## gamma-Glutamylproline

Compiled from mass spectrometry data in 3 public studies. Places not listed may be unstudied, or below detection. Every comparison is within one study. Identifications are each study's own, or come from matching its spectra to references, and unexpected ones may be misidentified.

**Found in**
* clear cell renal cell carcinoma (Homo sapiens) — 1 study
* kidney (Homo sapiens) — 1 study
* kidney epithelial cells (Mus musculus) — 1 study
* heart (Mus musculus) — 1 study
* kidney (Mus musculus) — 1 study
* liver (Mus musculus) — 1 study
* lung (Mus musculus) — 1 study

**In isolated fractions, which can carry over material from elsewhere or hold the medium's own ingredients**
* heart interstitial fluid, interstitial fluid (Mus musculus) — 1 study
* kidney interstitial fluid, interstitial fluid (Mus musculus) — 1 study
* liver interstitial fluid, interstitial fluid (Mus musculus) — 1 study
* lung interstitial fluid, interstitial fluid (Mus musculus) — 1 study

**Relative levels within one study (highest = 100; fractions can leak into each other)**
* Mus musculus: heart 100, liver 52, kidney 27, lung 12
* Mus musculus: liver interstitial fluid interstitial fluid 100, heart interstitial fluid interstitial fluid 73, kidney interstitial fluid interstitial fluid 53, lung interstitial fluid interstitial fluid 16

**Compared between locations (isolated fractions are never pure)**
* Mus musculus | kidney vs heart | 5.2-fold lower (n=8)
* Mus musculus interstitial fluid | kidney vs heart interstitial fluid | 1.7-fold lower (n=8)
* Mus musculus | liver vs heart | 2.1-fold lower (n=8)
* Mus musculus | lung vs heart | 7.8-fold lower (n=7)
* Mus musculus interstitial fluid | lung vs heart interstitial fluid | 3.4-fold lower (n=8)